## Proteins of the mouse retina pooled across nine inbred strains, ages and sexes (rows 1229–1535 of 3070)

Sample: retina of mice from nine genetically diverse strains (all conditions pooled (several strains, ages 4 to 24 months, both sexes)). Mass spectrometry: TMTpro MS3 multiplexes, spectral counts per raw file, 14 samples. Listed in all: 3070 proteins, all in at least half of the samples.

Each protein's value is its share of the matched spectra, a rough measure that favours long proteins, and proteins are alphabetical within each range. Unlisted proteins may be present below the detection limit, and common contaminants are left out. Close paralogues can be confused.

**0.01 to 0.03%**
Symbol	Protein name
Abca8b	ABC-type organic anion transporter ABCA8B
Abcb7	Iron-sulfur clusters transporter ABCB7, mitochondrial
Abcd3	ATP-binding cassette sub-family D member 3
Abhd14b	Putative protein-lysine deacylase ABHD14B
Abi1	Abl interactor 1
Acbd3	Golgi resident protein GCP60
Actl6a	Actin-like protein 6A
Add2	Beta-adducin
Adsl	Adenylosuccinate lyase
Agrn	Agrin
Ahnak	AHNAK nucleoprotein
Ap3m2	AP-3 complex subunit mu-2
Apmap	Adipocyte plasma membrane-associated protein
Apoo	MICOS complex subunit Mic26
Aprt	Adenine phosphoribosyltransferase
Arfgef1	Brefeldin A-inhibited guanine nucleotide-exchange protein 1
Arr3	Arrestin-C
Asns	Asparagine synthetase [glutamine-hydrolyzing]
Atad1	Outer mitochondrial transmembrane helix translocase
Atad3a	ATPase family AAA domain-containing protein 3A
Atl1	Atlastin-1
Atl3	Atlastin-3
Atp2b4	Plasma membrane calcium-transporting ATPase 4
Atp5me	ATP synthase F(0) complex subunit e, mitochondrial
Atp6v1g1	V-type proton ATPase subunit G 1
Baz1b	Tyrosine-protein kinase BAZ1B
Bbs2	BBSome complex member BBS2
Bbs7	BBSome complex member BBS7
Bbs9	Protein PTHB1
Bcap31	B-cell receptor-associated protein 31
Bclaf1	Bcl-2-associated transcription factor 1
Blvra	Biliverdin reductase A
Bsn	Protein bassoon
Ca14	Carbonic anhydrase 14
Cacna2d1	Voltage-dependent calcium channel subunit alpha-2/delta-1
Camk1d	Calcium/calmodulin-dependent protein kinase type 1D
Cars1	Cysteine--tRNA ligase, cytoplasmic
Casz1	Zinc finger protein castor homolog 1
Cbx1	Chromobox protein homolog 1
Cdc42	Cell division control protein 42 homolog
Celf2	CUGBP Elav-like family member 2
Cfl2	Cofilin-2
Chchd3	MICOS complex subunit Mic19
Chmp2a	Charged multivesicular body protein 2a
Chmp4b	Charged multivesicular body protein 4b
Cisd1	CDGSH iron-sulfur domain-containing protein 1
Cisd2	CDGSH iron-sulfur domain-containing protein 2
Clu	Clusterin
Cmtr1	Cap-specific mRNA (nucleoside-2'-O-)-methyltransferase 1
Cnpy2	Protein canopy homolog 2
Col4a1	Collagen alpha-1(IV) chain
Comt	Catechol O-methyltransferase
Comtd1	Catechol O-methyltransferase domain-containing protein 1
Copg2	Coatomer subunit gamma-2
Cops6	COP9 signalosome complex subunit 6
Cops8	COP9 signalosome complex subunit 8
Cplx2	Complexin-2
Cpne6	Copine-6
Cpox	Oxygen-dependent coproporphyrinogen-III oxidase, mitochondrial
Crygd	Gamma-crystallin D
Cstb	Cystatin-B
Ctcf	Transcriptional repressor CTCF
Ctnna2	Catenin alpha-2
Ctnnbl1	Beta-catenin-like protein 1
Cutc	Copper homeostasis protein cutC homolog
Cwf19l1	CWF19-like protein 1
D2hgdh	D-2-hydroxyglutarate dehydrogenase, mitochondrial
Dbn1	Drebrin
Dclk1	Serine/threonine-protein kinase DCLK1
Dctn4	Dynactin subunit 4
Ddt	D-dopachrome decarboxylase
Dgke	Diacylglycerol kinase epsilon
Dnajb6	DnaJ homolog subfamily B member 6
Dnajc11	DnaJ homolog subfamily C member 11
Dtd1	D-aminoacyl-tRNA deacylase 1
Dynll2	Dynein light chain 2, cytoplasmic
Dynlrb1	Dynein light chain roadblock-type 1
Eci1	Enoyl-CoA delta isomerase 1, mitochondrial
Ehd3	EH domain-containing protein 3
Eif1a	Eukaryotic translation initiation factor 1A
Eif3f	Eukaryotic translation initiation factor 3 subunit F
Eif3g	Eukaryotic translation initiation factor 3 subunit G
Eif4b	Eukaryotic translation initiation factor 4B
Eif4e	Eukaryotic translation initiation factor 4E
Eif6	Eukaryotic translation initiation factor 6
Eloc	Elongin-C
Engase	Cytosolic endo-beta-N-acetylglucosaminidase
Eno3	Beta-enolase
Epn1	Epsin-1
Erp29	Endoplasmic reticulum resident protein 29
Fabp3	Fatty acid-binding protein, heart
Faf2	FAS-associated factor 2
FAM120A	Constitutive coactivator of PPAR-gamma-like protein 1
Fbxo2	F-box only protein 2
Fen1	Flap endonuclease 1
Fkbp8	Peptidyl-prolyl cis-trans isomerase FKBP8
Fnta	Protein farnesyltransferase/geranylgeranyltransferase type-1 subunit alpha
Fth1	Ferritin heavy chain
G3bp2	Ras GTPase-activating protein-binding protein 2
Gale	UDP-glucose 4-epimerase
Ggt7	Glutathione hydrolase 7
Gna13	Guanine nucleotide-binding protein subunit alpha-13
Gng13	Guanine nucleotide-binding protein G(I)/G(S)/G(O) subunit gamma-13
Gng2	Guanine nucleotide-binding protein G(I)/G(S)/G(O) subunit gamma-2
Gng3	Guanine nucleotide-binding protein G(I)/G(S)/G(O) subunit gamma-3
Gpm6b	Neuronal membrane glycoprotein M6-b
Grpel1	GrpE protein homolog 1, mitochondrial
Gsk3b	Glycogen synthase kinase-3 beta
Gstt2	Glutathione S-transferase theta-2
Gtf2e1	General transcription factor IIE subunit 1
Gucy2f	Retinal guanylyl cyclase 2
H2ac21	Histone H2A type 2-B
Hint2	Adenosine 5'-monophosphoramidase HINT2
Hpx	Hemopexin
Hras	GTPase HRas
Hsd17b10	3-hydroxyacyl-CoA dehydrogenase type-2
Hsdl1	Inactive hydroxysteroid dehydrogenase-like protein 1
Htt	Huntingtin
Ide	Insulin-degrading enzyme
Idi1	Isopentenyl-diphosphate Delta-isomerase 1
Ilkap	Integrin-linked kinase-associated serine/threonine phosphatase 2C
Inpp1	Inositol polyphosphate 1-phosphatase
Isoc2a	Isochorismatase domain-containing protein 2A
Kif1a	Kinesin-like protein KIF1A
Kif21a	Kinesin-like protein KIF21A
Kpna2	Importin subunit alpha-1
Kpna3	Importin subunit alpha-4
Lamc1	Laminin subunit gamma-1
Lap3	Cytosol aminopeptidase
Lars2	Probable leucine--tRNA ligase, mitochondrial
Lbhd1	LBH domain containing 1
Lima1	LIM domain and actin-binding protein 1
Lpcat1	Lysophosphatidylcholine acyltransferase 1
Lrrc47	Leucine-rich repeat-containing protein 47
Lrrc57	Leucine-rich repeat-containing protein 57
Lsm2	U6 snRNA-associated Sm-like protein LSm2
Lsm3	U6 snRNA-associated Sm-like protein LSm3
Lsm4	U6 snRNA-associated Sm-like protein LSm4
Lsm6	U6 snRNA-associated Sm-like protein LSm6
Lsm7	U6 snRNA-associated Sm-like protein LSm7
Luc7l3	Luc7-like protein 3
Lypla1	Acyl-protein thioesterase 1
Man2c1	Alpha-mannosidase 2C1
Map1s	Microtubule-associated protein 1S
Mapre1	Microtubule-associated protein RP/EB family member 1
Memo1	Protein MEMO1
Mgarp	Protein MGARP
Mgll	Monoglyceride lipase
Mpi	Mannose-6-phosphate isomerase
Msi2	RNA-binding protein Musashi homolog 2
Mtatp8	ATP synthase F(0) complex subunit 8
Mtch1	Mitochondrial carrier homolog 1
Mtdh	Protein LYRIC
Mthfd1	C-1-tetrahydrofolate synthase, cytoplasmic
Mtor	Serine/threonine-protein kinase mTOR
Mtrex	Exosome RNA helicase MTR4
Mybbp1a	Myb-binding protein 1A
Myg1	MYG1 exonuclease
Myl12b	Myosin regulatory light chain 12B
Naca	Nascent polypeptide-associated complex subunit alpha, muscle-specific form
Naxd	ATP-dependent (S)-NAD(P)H-hydrate dehydratase
Naxe	NAD(P)H-hydrate epimerase
Ncoa5	Nuclear receptor coactivator 5
Ndufa2	NADH dehydrogenase [ubiquinone] 1 alpha subcomplex subunit 2
Ndufa6	NADH dehydrogenase [ubiquinone] 1 alpha subcomplex subunit 6
Ndufa7	NADH dehydrogenase [ubiquinone] 1 alpha subcomplex subunit 7
Ndufb4	NADH dehydrogenase [ubiquinone] 1 beta subcomplex subunit 4
Ndufb6	NADH dehydrogenase [ubiquinone] 1 beta subcomplex subunit 6
Ndufc2	NADH dehydrogenase [ubiquinone] 1 subunit C2
Ndufs4	NADH dehydrogenase [ubiquinone] iron-sulfur protein 4, mitochondrial
Ndufs5	NADH dehydrogenase [ubiquinone] iron-sulfur protein 5
Nebl	LIM zinc-binding domain-containing Nebulette
Nectin1	Nectin-1
Nefm	Neurofilament medium polypeptide
Nipsnap2	Protein NipSnap homolog 2
Nit2	Omega-amidase NIT2
Nr2e3	Photoreceptor-specific nuclear receptor
Nt5c3a	Cytosolic 5'-nucleotidase 3A
Nt5e	5'-nucleotidase
Nucb2	Nucleobindin-2
Nudcd3	NudC domain-containing protein 3
Nudt2	Bis(5'-nucleosyl)-tetraphosphatase [asymmetrical]
Nup155	Nuclear pore complex protein Nup155
Nutf2	Nuclear transport factor 2
Optn	Optineurin
Pacs1	Phosphofurin acidic cluster sorting protein 1
Paip1	Polyadenylate-binding protein-interacting protein 1
Palm	Paralemmin-1
Pcbp4	Poly(rC)-binding protein 4
Pck2	Phosphoenolpyruvate carboxykinase [GTP], mitochondrial
Pcmt1	Protein-L-isoaspartate(D-aspartate) O-methyltransferase
Pcna	Proliferating cell nuclear antigen
Pcp2	Purkinje cell protein 2
Pde1b	Dual specificity calcium/calmodulin-dependent 3',5'-cyclic nucleotide phosphodiesterase 1B
Pde6d	Retinal rod rhodopsin-sensitive cGMP 3',5'-cyclic phosphodiesterase subunit delta
Pgm3	Phosphoacetylglucosamine mutase
Picalm	Phosphatidylinositol-binding clathrin assembly protein
Plcb4	1-phosphatidylinositol 4,5-bisphosphate phosphodiesterase
Plrg1	Pleiotropic regulator 1
Pls3	Plastin-3
Pnp	Purine nucleoside phosphorylase
Polr2a	DNA-directed RNA polymerase II subunit RPB1
Ppm1b	Protein phosphatase 1B
Ppp2ca	Serine/threonine-protein phosphatase 2A catalytic subunit alpha isoform
Ppp6c	Serine/threonine-protein phosphatase 6 catalytic subunit
Prkacb	cAMP-dependent protein kinase catalytic subunit beta
Prmt5	Protein arginine N-methyltransferase 5
Prnp	Major prion protein
Prom1	Prominin-1
Prrc2c	Protein PRRC2C
Psma7	Proteasome subunit alpha type-7
Psmb1	Proteasome subunit beta type-1
Psmc4	26S proteasome regulatory subunit 6B
Psmd7	26S proteasome non-ATPase regulatory subunit 7
Psme1	Proteasome activator complex subunit 1
Ptgr2	Prostaglandin reductase 2
Pygl	Glycogen phosphorylase, liver form
Q61445	Beta-A3/A1-crystallin
Rab18	Ras-related protein Rab-18
Rab1b	Ras-related protein Rab-1B
Rab28	Ras-related protein Rab-28
Ranbp1	Ran-specific GTPase-activating protein
Rangap1	Ran GTPase-activating protein 1
Rap1a	Ras-related protein Rap-1A
Rbm25	RNA-binding protein 25
Rbm3	RNA-binding protein 3
Reep6	Receptor expression-enhancing protein 6
Rgs7	Regulator of G-protein signaling 7
Rnmt	mRNA cap guanine-N(7) methyltransferase
Rpl11	Large ribosomal subunit protein uL5
Rpl14-ps1	Large ribosomal subunit protein eL14
Rpl19	Large ribosomal subunit protein eL19
Rpl22	Large ribosomal subunit protein eL22
Rpl27	Large ribosomal subunit protein eL27
Rpl31	Large ribosomal subunit protein eL31
Rpl35	Large ribosomal subunit protein uL29
Rpl36	Large ribosomal subunit protein eL36
Rpl36a	Large ribosomal subunit protein eL42
Rps20	Small ribosomal subunit protein uS10
Rps23	Small ribosomal subunit protein uS12
Rps25	Small ribosomal subunit protein eS25
Rrbp1	Ribosome-binding protein 1
Rtn3	Reticulon-3
Sap18	Histone deacetylase complex subunit SAP18
Scai	Protein SCAI
Scamp1	Secretory carrier-associated membrane protein 1
Scfd1	Sec1 family domain-containing protein 1
Sdr39u1	Epimerase family protein SDR39U1
Sec13	Protein SEC13 homolog
Sephs1	Selenide, water dikinase 1
Serpina1b	Alpha-1-antitrypsin 1-2
Setd3	Actin-histidine N-methyltransferase
Sfxn1	Sideroflexin-1
Sgip1	SH3-containing GRB2-like protein 3-interacting protein 1
Sh3bgrl	Adapter Sh3bgrl
Shmt2	Serine hydroxymethyltransferase, mitochondrial
Slc16a1	Monocarboxylate transporter 1
Slc17a7	Vesicular glutamate transporter 1
Slc1a3	Excitatory amino acid transporter 1
Slc25a1	Tricarboxylate transport protein, mitochondrial
Snrnp40	U5 small nuclear ribonucleoprotein 40 kDa protein
Snrpa1	U2 small nuclear ribonucleoprotein A'
Snrpb	Small nuclear ribonucleoprotein-associated protein B
Snrpd2	Small nuclear ribonucleoprotein Sm D2
Snx1	Sorting nexin-1
Snx27	Sorting nexin-27
Snx3	Sorting nexin-3
Spag9	C-Jun-amino-terminal kinase-interacting protein 4
Spcs2	Signal peptidase complex subunit 2
Srp68	Signal recognition particle subunit SRP68
Srp72	Signal recognition particle subunit SRP72
Ssrp1	FACT complex subunit SSRP1
Stam	Signal transducing adapter molecule 1
Strbp	Spermatid perinuclear RNA-binding protein
Strn4	Striatin-4
Stx12	Syntaxin-12
Sugt1	Protein SGT1 homolog
Supt6h	Transcription elongation factor SPT6
Surf4	Surfeit locus protein 4
Syngr3	Synaptogyrin-3
Synpr	Synaptoporin
Taok3	Serine/threonine-protein kinase TAO3
Tbc1d24	TBC1 domain family member 24
Tbca	Tubulin-specific chaperone A
Tfam	Transcription factor A, mitochondrial
Thy1	Thy-1 membrane glycoprotein
Timm50	Mitochondrial import inner membrane translocase subunit TIM50
Tjp2	Tight junction protein 2
Tm9sf2	Transmembrane 9 superfamily member 2
Tmed7	Transmembrane emp24 domain-containing protein 7
Tmx3	Protein disulfide-isomerase TMX3
Tomm22	Mitochondrial import receptor subunit TOM22 homolog
Tpd52	Tumor protein D52
Tpm1	Tropomyosin alpha-1 chain
Tpt1	Translationally-controlled tumor protein
Tra2a	Transformer-2 protein homolog alpha
Trappc6b	Trafficking protein particle complex subunit 6B
Ubtf	Nucleolar transcription factor 1
Uchl5	Ubiquitin carboxyl-terminal hydrolase isozyme L5
Vbp1	Prefoldin subunit 3
Vta1	Vacuolar protein sorting-associated protein VTA1 homolog
Wdr37	WD repeat-containing protein 37
Wdr47	WD repeat-containing protein 47
Xrn2	5'-3' exoribonuclease 2
Yes1	Tyrosine-protein kinase Yes
Znf22	Zinc finger protein 22
Zranb2	Zinc finger Ran-binding domain-containing protein 2